Negative-mode metabolites of freshly harvested apricot fruit (Prunus armeniaca 'Chuanzhihong') [1-358 of 717]

Whole apricot fruit of the cultivar Chuanzhihong, picked at commercial maturity and given a brief water dip, were freeze-dried and extracted in aqueous methanol. Metabolites were measured by widely targeted LC-MS/MS in negative ion mode, with identities assigned by matching to a spectral library. This harvest sample is the starting point for a postharvest study of nitric oxide treatment.

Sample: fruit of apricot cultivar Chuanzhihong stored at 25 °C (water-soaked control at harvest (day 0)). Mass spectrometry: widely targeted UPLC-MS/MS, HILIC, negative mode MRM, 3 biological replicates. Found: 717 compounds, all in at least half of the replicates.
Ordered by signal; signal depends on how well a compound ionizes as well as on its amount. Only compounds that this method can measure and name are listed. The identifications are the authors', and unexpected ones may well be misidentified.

Quinic acid; Homocitric acid; Davidioside C; Hydroxycinnamoylquinic acid (tentative) or 1-O-p-Coumaroylquinic acid (tentative); Allitol; Galactitol (tentative); Spiraeoside (tentative); Hesperetin 5-O-glucoside; Sorbitol; Vanilloylcaffeoyltartaric acid; 2,3-Dihydroxy-12-ursen-28-oic acid (tentative); 6-Hydroxyluteolin 5-glucoside (tentative); 2-Hydroxyursolic acid; Hederagenin (tentative) or Pomolic acid (tentative); Daphnin (tentative) or Esculin (tentative); Corosolic acid (tentative); Sedoheptulose 7-phosphate; Glucaric acid 1-phosphate; 2,3,5,4'-Tetrahydroxystilbene 2-O-glucoside; Erythrose; gamma-Linolenic acid (tentative); Cichoriin (tentative); Isoquercitrin.
Inositol (tentative); Sorbose (tentative); Esculetin-7-O-glucoside (tentative); Quercetin 7-O-glucoside; Mannose (tentative); Glucose (tentative) or Fructose (tentative); Galactinol; p-Coumaric acid 4-O-glucoside; alpha-Linolenic acid (tentative); Jujubogenin (tentative); Citric acid; Tricetin 3'-glucuronide (tentative); Stearic acid; Mannitol (tentative); Galactose (tentative); Quercetin-4'-O-glucuronide (tentative); Madasiatic acid (tentative); Tryptophan; Pinoresinol-4-O-glucoside; 16-Methylheptadecanoic acid; 3'-p-Coumaroyl-3-acetyl sucrose; Xylonic acid; Cimidahurinine (tentative).
Paeonicluside; 6-O-Feruloyl-beta-D-glucose; Benzyl beta-primeveroside (tentative); Benzyl 2''-O-xylosylglucoside (tentative); Esculetin-7-O-quinic acid; Citric acid glucoside; Tortoside A (tentative); Salicylic acid 2-O-glucoside; 3-p-Coumaroyl-3',6-diacetyl sucrose (tentative); Citraconic acid; Isoetin-7-O-glucoside-2'-O-arabinoside; 24,30-Dihydroxy-12(13)-ene-lupeol (tentative) or Oleanolic acid (tentative); Aspartic acid (tentative); Glucosyl 2-hydroxy-4-methylpentanoic acid; Linocaffein; Betulinic acid (tentative); 5,19-Epoxycucurbita-6,23-diene-3,25-diol (tentative); 6-O-Caffeoylglucose (tentative) or Met-Abu-OH; Vanilloloside; Glucosyl 9-hydroxy-3-methyldec-2-enoic acid; Guaiacylglycerol-β-guaiacyl ether glucoside; Palmitaldehyde; 2,3-Dihydroxy-3-methylbutanoic acid.
Abscisic acid; 3'-p-Coumaroyl-2,6-diacetyl sucrose (tentative); Malic acid (tentative); p-Coumaroylcaffeoyltartaric acid; Grevilloside G (tentative); 4-O-Glucosyl-4-hydroxybenzoic acid; Cetostearic acid; 3-O-p-Coumaroylquinic acid (tentative) or Coumaroylquinic acid (tentative); 4-O-p-Coumaroylquinic acid; 3-Ureidopropionic acid; Dihydrodehydrodiconiferyl alcohol 4-O-glucoside (tentative); 2-[3-[4-[1,3-dihydroxy-1-(4-hydroxy-3-methoxyphenyl)propan-2-yl]oxy-3-methoxyphenyl]propoxy]-6-(hydroxymethyl)oxane-3,4,5-triol; Glucose 6-phosphate (tentative); Methylmalonic acid (tentative) or Succinic acid (tentative); Morolic acid (tentative); Muconic acid; Isomartynoside; Isolariciresinol 9'-O-glucoside (tentative); Sibiricose A5 (tentative) or 6'-O-Feruloylsucrose (tentative); Androsin; Tuberonic acid glucoside; Benzyl primeveroside; 1-O-Caffeoyl-beta-D-glucose (tentative).
Rutundic acid; Pantothenic acid (tentative); Platycogenic acid C; Ferulic acid 4-O-glucoside; Cinchonain Id (tentative); 3'-p-Coumaroyl-2,3,6'-triacetyl-sucrose; Ser-HoPhe-OH; Secoisolariciresinol 4-O-glucoside; 3-Epiursolic acid (tentative); Cornusoside A; LPG; Melibiose; Isomangiferolic acid (tentative); Fructose 6-phosphate (tentative); 1-O-Vanilloylglucose; Mandelic acid-β-glucoside; Catechin-(7,8-bc)-4alpha-(3,4-dihydroxyphenyl)-dihydro-2-(3H)-one (tentative); Orotic acid; UDP-glucose; Morin 3-O-arabinoside (tentative) or Morin 3-O-lyxoside (tentative); Nicotiflorin; Ferulic acid glucoside; Fumaric acid.
9-hydroxy-2-(2-hydroxy-3-methoxyphenyl)-3-(hydroxymethyl)-12-methoxy-2,3-dihydro-1,4,5-trioxatetraphen-10-one (tentative) or Cinchonain 1a (tentative); 1-O-Galloyl-beta-D-glucose; Dehydroabietic acid; Fraxin; Lactose (tentative); Quercetin-3-O-arabinoside; cis-Aconitic acid; 3'-p-Coumaroyl-3,6-diacetyl sucrose (tentative); Glucose 1-phosphate (tentative); 3'-p-Coumaroyl-1',3,6'-triacetyl-sucrose; 2,19-Dihydroxy-3-oxours-12-en-28-oic acid; Nicotinic acid adenine dinucleotide phosphate; Isomaltulose (tentative); Arabinono-1,4-lactone (tentative); Gluconic acid; 3'-p-Coumaroyl-sucrose; Isochlorogenic acid B; Cinchonain Ic (tentative); Dunalianoside A (tentative); 1-Decanol (tentative); Isochlorogenic acid A; 2-Decanol (tentative); 2-Propylmalic acid (tentative).
4-[3-(4,8-Dimethylnona-3,7-dienyl)-3-methyloxiran-2-yl]butan-2-one (tentative); Awsoniaside B; Trehalose (tentative); 2-Isopropylmalic acid; Fortuneanoside G; 3-Isopropylmalic acid (tentative); Syringoylcaffeoylquinic acid-D-glucose; Sucrose (tentative); Cryptochlorogenic acid (tentative); Prunin (tentative); Elaidic acid (tentative); 4-Hydroxybenzoyl acetyl glucoside; Maltose (tentative); Cistanoside F; 5,12,14-Trihydroxy-2,2,10,10-tetramethyl-1,11,13-trioxapentacen-6-one; Mucic acid dimethyl ester; Aminomalonic acid; Quercetin-3-O-(6''-O-acetyl)galactoside; Prolylhistidine; Coniferin; Anthranilate-1-O-sophoroside; 3-Hydroxy-5-methylphenol 1-O-glucoside; Caffeoyl(p-hydroxybenzoyl)tartaric acid.
FA 15:1; Methyl salicylate 2-O-glucoside (tentative); Malic acid 1-O-diglucoside; Isocitric acid 1-O-diglucoside; Threonic acid; 4-O-Caffeoylquinic acid (tentative) or 5-O-Caffeoylquinic acid (tentative); 1-Hexanol arabinosylglucoside; 2-Phenylethyl beta-primeveroside; Hyperoside; Hydroxy isoliquiritigenin glucoside (tentative); Procyanidin B2; 2-Furoic acid; 1-(4-Hydroxybenzoyl)glucose; Dichotomoside A; Galacturonic acid (tentative); Chlorogenic acid (tentative); Massoniresinol or Vladinol A; 2,3-Diacetoxy-18-hydroxyoleana-5,12-dien-28-oic acid; 5-(2-Hydroxyethyl)-2-O-glucosylphenol (tentative); Glucuronic acid (tentative); Itaconic acid; TyrMe-Asp-OH; N-Acetylphenylalanine.
N-Acetylglutamine; Cryptamygin B; 13-HpOTrE; 3-Hydroxyoctadecanoic acid; 6-O-Acetylarbutin; 3-Methylmalic acid (tentative); Taxifolin 3'-O-glucoside; Gallic acid-4-O-glucoside; Taxifolin 2-O-glucoside; 7-Deoxyloganic acid; 2-Propylglutaric acid; Salicin; Shikimic acid; 3-Hydroxy-4-isopropylbenzylalcohol-3-O-glucoside; Dihydroferulic acid glucoside; Phosphoenolpyruvic acid; Nap-Ser-OH; 3-hydroxy-6-(2-hydroxyethyl)-2,7-bis(hydroxymethyl)-2,5-dimethyl-3H-inden-1-one; 3-Phosphoglyceric acid; 2-Oxoglutaric acid; Vanillin (tentative); Dihydroxyacetone phosphate; N-(1-Deoxy-1-fructosyl)tryptophan.
Tracheloside (tentative); Dunalianoside B (tentative); 3-O-Methylgallic acid; Homosyringic acid 4'-O-glucoside; Homovanilloylquinic acid; Xylosyl-5-hydroxychromone-7-O-beta-D-glucoside; Caffeyl alcohol 4-O-glucoside; 6'-O-Caffeoylcatalpol; Chrysoeriol 7-O-(6''-acetyl)glucoside; 5-O-p-Coumaroylquinic acid; Procyanidin B1; 2-Deoxyribose 1-phosphate (tentative); 2-Dehydro-3-deoxyarabinonate (tentative); 3-Hydroxyglutaric acid (tentative); Fucitol; 5-Hydroxy-3,4-dimethyl-5-pentylfuran-2(5H)-one (tentative); 4-Hydroxy-2-oxopentanoic acid (tentative); Myrianthic acid; 2-Hydroxyglutaric acid (tentative); Azelaic acid; N-(1-Deoxy-1-fructosyl)asparagine; Dihydromyricetin-3-O-glucoside; Pinitol.
2-Hydroxy-2-methyl-3-oxobutanoic acid (tentative); Koaburaside (tentative); Woodorien; Tachioside; Petroselinic acid (tentative); Quercetin 3-O-robinobioside; 2-(3,4-Dihydroxyphenyl)ethanediol 1-O-glucoside (tentative); Eriodictyol 3'-O-glucoside (tentative); Citramalic acid; Vaccenic acid (tentative); Hydroxydihydrobovolide (tentative); LPC 18:3; BMP 18:3; 4beta-Hydroxypaulownin; Roseoside; Methylsuccinic acid (tentative) or Dimethylmalonic acid (tentative) or Monomethyl succinate (tentative); Threitol; Glucosyl 2,3-dihydroxy-2-methylbutanoic acid; Catechin; 4-O-(4'-O-alpha-D-Glucopyranosyl)caffeoylquinic acid; 1-O-Salicyloyl-beta-D-glucose (tentative); Leonuriside A; N-Malonylleucine.
4-Hydroxybenzoic acid; Levoglucosan; 4-O-(3'-O-alpha-D-Glucopyranosyl)caffeoylquinic acid; Glyceraldehyde 3-phosphate; threo-Guaiacylglycerol 7-O-beta-D-glucoside; Esculetin; Iminodiacetic acid (tentative); N-Malonylphenylalanine; 6-Hydroxyphomodiol; Mudanoside B (tentative) or Galloyl xylosyl glucoside (tentative); Salidroside; Trihydroxycinnamoylquinic acid; Procyanidin B3; 5-O-p-Coumaroylshikimic acid O-glucoside; Xanthurenic acid 8-O-glucoside; 8R-Dihydrodehydrodiconiferyl alcohol 4-O-beta-D-glucopyranoside; Kaempferol 7-O-glucoside (tentative); 2,3-Dihydroxybenzoic acid (tentative); Rosmarinic acid 3'-O-glucoside; 3,4-Dihydroxyphenethyl alcohol-8-O-[beta-D-apinosyl(1->3)]-beta-D-glucoside; Icariside E5 (tentative); Idesin; Saikolignanoside A.
2,5-Furandicarboxylic acid; Aromadendrin 7-O-glucoside (tentative); 3-Methylaspartic acid; 1'-O-Benzoylsucrose; FMN; Uracil; Protocatechuic acid glucosyl xyloside; 2,5-Dihydroxybenzaldehyde; Pyrafortunoside A; Glochiflavanoside A; ADP; Neosakuranin; Undecanoic acid; Quercetin-3-O-(6''-O-malonyl)glucoside; Lariciresinol 4'-O-glucoside (tentative); 2-beta-D-Glucopyranosyloxy-5-hydroxyphenylacetic acid methyl ester; 3-Hydroxy-3-methylglutaric acid; 2,4-Dihydroxybenzoic acid; Sinapaldehyde; Methyl abietate; Maltitol; 3-Hydroxyisovaleric acid; 3-O-p-Coumaroylquinic acid O-glucoside.
Dunalianoside C (tentative); 4',8''-Bisguaiacylglycerol (tentative); Kaempferol-3-O-(6''-O-acetyl)glucoside; 8,8''-Bisguaiacylglycerol (tentative); Solatriose; Erucic acid; Protocatechuic acid (tentative); Amotsangin B; Dicaffeoylquinic acid O-glucoside; Sedoheptulose; 1-O-Sinapoyl-beta-D-glucose; 3-O-Caffeoylshikimic acid (tentative) or 4-Caffeoylshikimic acid (tentative); Phillyrin; UDP-xylose; Carthamone (tentative); 3,5-bis(2-hydroxy-3-methylbut-3-en-1-yl)-4-((3,4,5-trihydroxy-6-(hydroxymethyl)tetrahydro-2H-pyran-2-yl)oxy)benzoic acid; Chlorogenic acid methyl ester; Noricariside; Arabinose (tentative); Caffeic acid; 3,4-Dihydroxyallylbenzene-4-O-[alpha-L-rhamnosyl-(1->6)]-beta-D-glucopyranoside; 4-O-Glucosyl-sinapic acid; 5-O-Galloyl-D-hamamelose (tentative).
Benzyl alcohol dixylosyl glucoside; Camaldulenic acid; Choerospondin; Xylose (tentative); Mevalonic acid; 4-Hydroxybenzoic acid glucosyl xyloside (tentative); Tamarixetin-3-O-rutinoside; Buddlenol F glucoside; 6-O-Caffeoylarbutin; 3,4-Dihydroxybenzaldehyde-xylose-glucoside (tentative); 2-O-Galloylglucose; Syringaldehyde; 2-Methylglutaric acid; Prunetin; AICAR; 6-O-Galloyl-beta-D-glucose (tentative); Methyl 4-hydroxybenzoate (tentative); Ursonic acid (tentative) or Urs-12(13)-en-3-one-28-oic acid (tentative); 6-Hydroxy-4-(4-hydroxy-3-methoxyphenyl)-7-methoxynaphtho[2,3-c]furan-1,3-dione; Galactaric acid; ATP; 3,4-O-Dicaffeoyl-1-O-glucoside quinic acid; N-(1-Deoxy-1-fructosyl)phenylalanine.
Darendoside A (tentative); Quinic acid O-di-glucuronic acid; Catechin gallate (tentative); 3-Prenyl-4-O-glucosyloxy-4-hydroxybenzoic acid; Chicoric acid; Scopoletin; Benzoylmalic acid; 4-O-Glucosyl-3,4-dihydroxybenzyl alcohol; Heptadecanoic acid; 2-[2-[(Z)-pent-2-enyl]-3-[3,4,5-trihydroxy-6-(hydroxymethyl)oxan-2-yl]oxycyclopentyl]acetic acid; Guaiacylglycerol 8-O-(1''-O-glucosyl)vanillic acid ether; Sorbitol 6-phosphate; 3,4-Dihydroxyphenylacetic acid (tentative).

The most intense signals include quinic acid, sugars and sugar alcohols such as sorbitol (the main transported carbohydrate in Rosaceae), citric acid, hydroxycinnamoylquinic esters and ursane-type triterpenoid acids like corosolic and 2-hydroxyursolic acid, all typical of stone fruit. Peak areas from targeted transitions are not comparable between compounds, so ranks do not reflect true concentrations. Many sugar and sugar-alcohol isomers are tentative assignments and cannot be fully told apart.